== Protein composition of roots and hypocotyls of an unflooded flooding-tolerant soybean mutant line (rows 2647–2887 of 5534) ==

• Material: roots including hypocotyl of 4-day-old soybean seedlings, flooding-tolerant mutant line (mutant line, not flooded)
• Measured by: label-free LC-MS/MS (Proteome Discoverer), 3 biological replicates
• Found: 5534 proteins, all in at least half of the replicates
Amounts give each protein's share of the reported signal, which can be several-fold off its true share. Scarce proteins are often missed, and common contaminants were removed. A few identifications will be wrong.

symbol	accession	protein name	amount (ppm)
GLYMA_12G226400	I1LV30	Uncharacterized protein	27
LOC100818132	I1KV92	Coatomer subunit beta'	27
LOC100820599	I1KG51	Exo84_C domain-containing protein	27
LOC100815285	C6TIY9	Aspartate carbamoyltransferase	27
LOC100786799	I1JBE8	EB_dh domain-containing protein	27
LOC100798965	I1MQS2	Uncharacterized protein	27
LOC100788892	I1KQM2	Protein kinase domain-containing protein	27
GLYMA_08G209900	A0A0R0IQ81	Glutaredoxin domain-containing protein	27
LOC100790069	I1NI24	Electron transfer flavoprotein subunit beta	27
GSTL1	I1JPH6	Lambda class glutathione S-transferase	26
LOC100500499	C6T1X7	Early nodulin-93-like	26
LOC100775446	I1LLG3	Peptidase A1 domain-containing protein	26
LOC100798465	I1JD99	CS domain-containing protein	26
GLYMA_15G076500	I1MEL2	Auxin-repressed protein	26
GLYMA_12G134800	I1LSM1	Phytocyanin domain-containing protein	26
LOC100808236	A0A0R0KGZ7	Pectinesterase	26
CYP21	C6SVG5	Peptidyl-prolyl cis-trans isomerase	26
LOC100793750	I1LGX2	Helicase ATP-binding domain-containing protein	26
atpE	Q2PMU9	ATP synthase epsilon chain, chloroplastic	26
C6T068	C6T068	MORF/ORRM1/DAG-like MORF domain-containing protein	26
LOC100805567	I1L9H8	UBC core domain-containing protein	26
LOC100805110	I1KJK0	HABP4_PAI-RBP1 domain-containing protein	26
LOC100780688	I1MAR9	Fn3_like domain-containing protein	26
LOC100802665	I1KRC8	Histidinol dehydrogenase, chloroplastic	26
LOC100795779	C6TNI2	Lipase_3 domain-containing protein	26
LOC100800077	I1N8A2	Uncharacterized protein	26
LOC100796636	K7LAK0	MI domain-containing protein	26
LOC106794116	I1KB01	RRM domain-containing protein	26
LOC100807022	I1JXU9	Cation-transporting ATPase	26
LOC100789561	I1LZ47	60S ribosomal protein L12	26
LOC100786356	I1K301	Uncharacterized protein	26
LOC100810278	I1KLV9	Eukaryotic translation initiation factor 2A	26
LOX10	A7LCD6	Lipoxygenase	26
LOC100807863	I1MZM7	Ycf54-like protein	26
LOC100527026	I1K6Q2	Omega-hydroxypalmitate O-feruloyl transferase	26
LOC100305546	I1MKF6	Cytochrome b5 heme-binding domain-containing protein	26
LOC100812348	I1LJJ5	Proteasome assembly chaperone 2	26
C6T1X0	C6T1X0	Thioredoxin domain-containing protein	26
PM37	Q9SWB5	Seed maturation protein PM37	26
GLYMA_11G091800	I1LIH7	zf-CHCC domain-containing protein	26
LOC100801339	I1LR10	Mitogen-activated protein kinase	26
rps4	Q2PMU5	Small ribosomal subunit protein uS4c	26
LOC100812776	I1MA16	tRNA_edit domain-containing protein	26
LOC100816678	K7M5U1	GH10 domain-containing protein	26
P04670	P04670	Uricase-2 isozyme 1	26
LOC100819646	A0A0R0HXT4	Uncharacterized protein	26
ALDH3H4	I1MA57	Aldehyde dehydrogenase	26
LOC100784849	A0A0R0IA82	Peptidase A1 domain-containing protein	26
LOC100808361	I1MX47	Chorismate mutase	26
GLYMA_20G054800	I1NE39	Uncharacterized protein	26
GLYMA_13G176300	A0A0R4J4X6	SHSP domain-containing protein	26
GLYMA_09G258000	I1L6I6	Cysteine synthase	26
LOC100802840	I1KSW9	Alpha-galactosidase	26
LOC100780407	I1N3G2	FAS1 domain-containing protein	26
GLYMA_02G090800	I1JDM8	W2 domain-containing protein	26
GLYMA_10G250200	I1LE69	Abhydrolase_3 domain-containing protein	26
LOC100499849	C6SXC9	Prefoldin subunit 4	26
PM22	Q9XER5	Seed maturation protein PM22	25
MP2	Q39871	Late embryongenesis abundant protein	25
LOC100789913	A0A0R4J508	Expansin	25
GLYMA_19G106800	I1N843	Glyceraldehyde-3-phosphate dehydrogenase	25
LOC100784089	I1KHL4	Chlorophyll a-b binding protein, chloroplastic	25
cob	H8Y6Q3	Cytochrome b	25
LOC100785402	I1L9G9	40S ribosomal protein S17	25
LOC100784529	A0A0R4J5S7	Uncharacterized protein	25
C6SVM2	C6SVM2	Dehydrin	25
LOC100778103	I1JQZ6	Pept_C1 domain-containing protein	25
LOC100813736	A0A0R0F7T3	RRM domain-containing protein	25
LOC100803329	I1KDE1	Nas2_N domain-containing protein	25
LOC100797782	I1LI05	GDP-mannose 4,6-dehydratase	25
LOC100779608	I1M860	TOG domain-containing protein	25
LOC100782502	I1MM02	Dolichyl-diphosphooligosaccharide--protein glycotransferase	25
C6TBX2	C6TBX2	MHD domain-containing protein	25
LOC100820115	I1JAY8	EGF_CA domain-containing protein	25
LOC100778302	I1N9Z5	Arf-GAP domain-containing protein	25
LOC100798822	K7MU75	RCK N-terminal domain-containing protein	25
LOC100807617	I1ME21	PKS_ER domain-containing protein	25
LOC100780028	I1MUR9	GMC_OxRdtase_N domain-containing protein	25
LOC100816203	K7MP15	HVA22-like protein	25
B1ACD0	B1ACD0	Kunitz trypsin inhibitor p20-1-like protein	25
LOC100811132	K7N0Y5	Glucosidase 2 subunit beta	25
LOC100785942	K7LLB1	WPP domain-containing protein	25
LOC100800213	I1LAQ3	Pre-mRNA-processing factor 19	25
SGF14n	E9KNA3	SGF14n	25
GLYMA_10G069600	A0A0R0HYT3	Ras-related protein RABA1f	25
GLYMA_06G270000	I1KEH1	Phytocyanin domain-containing protein	25
LOC100786534	I1M2V0	Peptidase S59 domain-containing protein	25
LOC100807561	C6T8G3	Arf-GAP domain-containing protein	25
LOC100784003	K7LLJ2	Phosphatidylinositol-3,4,5-trisphosphate 3-phosphatase	25
LOC100780583	I1JCF9	VWFA domain-containing protein	25
LOC100784059	I1K0C8	UBX domain-containing protein	25
LOC100785076	I1LKR2	RRM domain-containing protein	25
LOC100305530	C6SVH9	Small nuclear ribonucleoprotein G	25
LOC100810053	I1LUA5	Usp domain-containing protein	25
LOC100793799	I1KFD2	NEDD8-activating enzyme E1 regulatory subunit	25
LOC100819540	I1MCE9	Protein kinase domain-containing protein	25
LOC100812597	I1M6M4	Peptidylprolyl isomerase	25
LOC100775667	I1K9P5	GRAM domain-containing protein	25
LOC100790297	I1M9P8	(1->3)-beta-glucan endohydrolase	25
RCAalpha	D4N5G0	Alpha-form rubisco activase	25
LOC100786288	I1MYV2	SAP domain-containing protein	25
LOC100305615	C6SVW8	Uncharacterized protein	25
LOC100785850	I1KDK5	Peptide N-acetyl-beta-D-glucosaminyl asparaginase amidase A N-terminal domain-containing protein	25
GLYMA_20G051900	A0A0R0EIZ5	L-ascorbate oxidase	25
LOC100808248	I1NFX6	SASA domain-containing protein	25
LOC100787563	I1NAL7	IU_nuc_hydro domain-containing protein	25
LOC100813222	K7LKW9	Deubiquitinating enzyme MINDY-3	24
LOC100787769	I1K609	Alpha-MPP	24
GLYMA_16G018300	I1MKC6	Pyruvate dehydrogenase E1 component subunit alpha	24
GLYMA_13G072300	I1LWC8	Uncharacterized protein	24
LOC100818528	K7K780	LisH domain-containing protein	24
LOC100812467	I1MY18	Methyltransferase type 11 domain-containing protein	24
LOC100793194	I1LJE0	Adenylyl cyclase-associated protein	24
C6T9K9	C6T9K9	Elongation factor Tu	24
GLYMA_19G020300	I1N630	DUF7906 domain-containing protein	24
sas3	Q14SM9	Asparagine synthetase [glutamine-hydrolyzing]	24
LOC100820242	K7KUE2	DEP domain-containing protein	24
LOC100806482	C6T9R8	Glyceraldehyde-3-phosphate dehydrogenase	24
KASII-B	Q5ECI5	Beta-ketoacyl-[acyl-carrier-protein] synthase I	24
LOC100789286	K7LBE9	SIT4 phosphatase-associated family protein	24
LOC100499794	C6SWP9	16 kDa subunit of oxygen evolving system of photosystem II	24
LOC100803187	I1KTG8	UDP-glucose 4,6-dehydratase	24
LOC100804903	I1JZX7	Nucleobase-ascorbate transporter 6	24
LOC100819703	I1KCL6	Uncharacterized protein	24
C6TM13	C6TM13	LisH domain-containing protein	24
LOC100783650	A0A0R0EW30	AAA domain-containing protein	24
LOC100804658	I1MYZ6	Mannosyl-glycoprotein endo-beta-N-acetylglucosaminidase	24
LOC100809452	I1JGY5	Glucose-6-phosphate isomerase	24
LOC106796585	K7MH03	Uncharacterized protein	24
LOC100777153	B0M1B1	(S)-2-hydroxy-acid oxidase	24
LOC100804239	K7M8Y1	Coatomer subunit beta'	24
LOC100804065	I1MJD2	Cysteine synthase	24
LOC100799378	I1JYM6	Major facilitator superfamily domain-containing protein 5	24
LOC100777680	I1KY47	Spermidine hydroxycinnamoyl transferase	24
LOC100819304	A0A0R0K2F5	MaoC-like domain-containing protein	24
LOC100777447	A0A0R0EM71	Cysteinyl-tRNA synthetase	24
GLYMA_16G037900	I1MKY3	Uncharacterized protein	24
C6TFV2	C6TFV2	N-acetyltransferase domain-containing protein	24
LOC100792499	K7KHN1	1,4-alpha-glucan branching enzyme	24
LOC100776903	I1JXH8	Aspartyl aminopeptidase	24
LOC100808473	I1M540	Gfo/Idh/MocA-like oxidoreductase N-terminal domain-containing protein	24
C6SW70	C6SW70	Ribosomal protein L30 ferredoxin-like fold domain-containing protein	24
LOC100787182	K7LJS8	AIR carboxylase	24
LOC100810758	I1JTQ7	Calcium-transporting ATPase	24
LOC100815166	I1N2X1	alcohol dehydrogenase	24
GLYMA_05G156900	A0A0R0JW92	TOG domain-containing protein	24
LOC100812583	A0A0R0JJK8	UTP--glucose-1-phosphate uridylyltransferase	24
LOC100793028	I1N690	Chorismate mutase	24
LOC100527187	C6T3K0	RRM domain-containing protein	24
LOC100805704	I1JG72	1-acylglycerol-3-phosphate O-acyltransferase	24
LOC100800731	K7K7T2	Pentacotripeptide-repeat region of PRORP domain-containing protein	24
LOC100792329	I1JNF2	Adenylosuccinate synthetase, chloroplastic	24
LOC100305618	I1N5V9	RNA ligase/cyclic nucleotide phosphodiesterase family protein	24
LOC100804044	I1KC54	4-coumarate--CoA ligase-like 9	24
LOC100775877	I1MAY4	F-box domain-containing protein	23
C6TKD5	C6TKD5	Plug_translocon domain-containing protein	23
LOC100800253	I1JSG1	PNP_UDP_1 domain-containing protein	23
LOC100797508	I1KH65	Coatomer subunit beta'	23
LOC100305404	C6ZRR4	NAK-type protein kinase	23
GS1alpha	C6T8F0	Glutamine synthetase	23
LOC100814913	I1KF52	Secretory carrier-associated membrane protein	23
LOC100780043	I1JB59	Methyltransferase	23
LOC100305900	C6SX36	PMEI domain-containing protein	23
LOC100499925	C6SY81	NADH dehydrogenase [ubiquinone] 1 alpha subcomplex subunit 6	23
GLYMA_14G023700	K7M4J0	Ubiquitinyl hydrolase 1	23
GLYMA_14G177600	A0A0R4J551	Phytocyanin domain-containing protein	23
LOC100776258	I1KR17	Protein EXORDIUM-like 2	23
LOC100798608	I1L3Z8	Protein kinase domain-containing protein	23
GLYMA_07G225500	I1KMC9	Uncharacterized protein	23
LOC100527811	I1JSL1	Histidinol-phosphatase	23
LOC100781302	C6TCX5	Peptidase_M24 domain-containing protein	23
LOC100812416	I1MBZ5	Uncharacterized protein	23
GLYMA_14G038200	C6SV68	Cysteine proteinase inhibitor	23
LOC100305679	C6SW65	Remorin C-terminal domain-containing protein	23
LOC100792634	A0A0R0L892	(1->3)-beta-glucan endohydrolase	23
LOC100820521	K7MXZ0	GrpE protein homolog	23
LOC100806021	I1M7K1	Uncharacterized protein	23
LOC100800502	I1KN74	DLH domain-containing protein	23
GLYMA_01G183500	A0A368UM47	Protein kinase domain-containing protein	23
LOC100795192	A0A0R0GNN3	PEROXIDASE_4 domain-containing protein	23
LOC100810392	A0A0R4J4T3	Peroxidase	23
LOC100811882	I1MJF7	TPR_MLP1_2 domain-containing protein	23
LOC100784258	I1KAB1	L-ascorbate peroxidase	23
LOC100779132	C6TEP8	Hydroxymethylbilane synthase	23
LOC100800909	I1MU50	ENTH domain-containing protein	23
LOC100806160	I1M3S8	EF-hand domain-containing protein	23
C6THT7	C6THT7	RRM domain-containing protein	23
C6TF02	C6TF02	Aminomethyltransferase	23
LOC100807875	K7LMK6	AMP-binding domain-containing protein	23
LOC100793973	A0A0R0GIU4	Peroxidase	23
LOC100811968	I1NAA0	Translin	23
GLYMA_01G028900	I1J574	ATP citrate synthase	23
C6SWE3	C6SWE3	Uncharacterized protein	23
LOC100807968	C6TIM5	Ferredoxin--NADP reductase, chloroplastic	23
LOC100798700	I1ND04	Uncharacterized protein	23
LOC100803020	I1J8V9	Succinate dehydrogenase [ubiquinone] flavoprotein subunit, mitochondrial	23
LOC100811525	I1KLD6	Riboflavin kinase	23
LOC100781742	A0A0R0H2I0	Membrane-associated 30 kDa protein, chloroplastic	23
C6TJ04	C6TJ04	Inositol oxygenase	23
LOC100812743	I1K3A6	Uncharacterized protein	23
Q4JR83	Q4JR83	Pyridoxal kinase	23
LOC100791686	A0A0R0GI97	GTP cyclohydrolase II	23
LOC100808610	I1JWV8	Fe2OG dioxygenase domain-containing protein	23
LOC100794049	I1JQT5	Carbohydrate-binding-like fold protein	23
LOC100805096	I1K702	PLCXc domain-containing protein	23
LOC100786807	I1JJ67	Small nuclear ribonucleoprotein-associated protein	23
LOC100305494	C6SVB6	Usp domain-containing protein	22
LOC100786652	I1JTX2	Late embryogenesis abundant protein LEA-2 subgroup domain-containing protein	22
LOC100819151	I1K1I6	Isocitrate dehydrogenase	22
GLYMA_07G059800	I1KHZ3	Glyoxylate/succinic semialdehyde reductase 1	22
LOC100776325	K7MV36	Auxin transport protein BIG	22
LOC100527135	C6T3E5	MPN domain-containing protein	22
GLYMA_07G202900	A0A0R0JBP2	Ras-related protein RABA1f	22
GLYMA_17G107900	A0A0R0FB29	Uncharacterized protein	22
C6SXA1	C6SXA1	CS domain-containing protein	22
LOC100810735	I1JRT9	Vacuolar protein sorting-associated protein 52 A	22
rps19	P07816	Small ribosomal subunit protein uS19c	22
GLYMA_02G049500	I1JCI7	Peptidyl-prolyl cis-trans isomerase	22
GLYMA_04G078500	I1JUQ4	Uncharacterized protein	22
GLYMA_10G013400	A0A0R0HMT6	Vacuolar protein sorting-associated protein 51 homolog	22
LOC100804707	C6T988	Imidazoleglycerol-phosphate dehydratase	22
LOC100780765	I1N120	Membrin	22
LOC100813027	C6TM31	TPM_phosphatase domain-containing protein	22
LOC100787814	I1MCJ7	ABC transporter domain-containing protein	22
LOC100806389	I1KZI4	Isocitrate lyase	22
LOC100791046	I1L0C5	Protein ROOT HAIR DEFECTIVE 3 homolog	22
LOC100781247	I1MNG0	Amino_oxidase domain-containing protein	22
LOC100779619	I1KNG0	Aspartic proteinase	22
LOC100804855	C6TH01	Uncharacterized protein	22
LOC100812316	I1JJW5	non-specific serine/threonine protein kinase	22
LOC100804935	I1M8F0	Glycosyltransferase	22
LOC100775812	I1NAY9	Serine/threonine-protein phosphatase	22
LOC100526848	C6T2I8	ADP-ribosylation factor-like protein 5	22
LOC100800870	C6TGX2	Methyltransferase type 11 domain-containing protein	22
LOC100527651	A0A0R0JYU2	Uncharacterized protein	22
LOC100805393	I1JMX7	Magnesium-protoporphyrin IX monomethyl ester (oxidative) cyclase	22
LOC100813544	K7MP10	Filament-like plant protein 4	22
LOC100796978	C6TI82	Methyltransferase	22
LOC100811169	K7M6T0	Macro domain-containing protein	22
LOC100801063	I1KSC1	O-fucosyltransferase family protein	22
G3ECQ4	G3ECQ4	Molybdopterin molybdenumtransferase	22